== HSP90AA1 (Heat shock protein HSP 90-alpha) in Oryctolagus cuniculus ==

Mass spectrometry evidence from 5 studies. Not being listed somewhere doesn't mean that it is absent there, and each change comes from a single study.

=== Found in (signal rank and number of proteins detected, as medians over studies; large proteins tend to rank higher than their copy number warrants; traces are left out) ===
- seminal plasma: rank 24 of 460 (1 study)
- liver: rank 380 of 800 (2 studies)
- adipose-derived mesenchymal stem cells: rank 620 of 1800 (1 study)

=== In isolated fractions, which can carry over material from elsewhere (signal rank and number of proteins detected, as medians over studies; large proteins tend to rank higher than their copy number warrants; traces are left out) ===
- brain, extracellular vesicles: rank 8 of 1600 (1 study)
- sperm, membranes: rank 55 of 680 (1 study)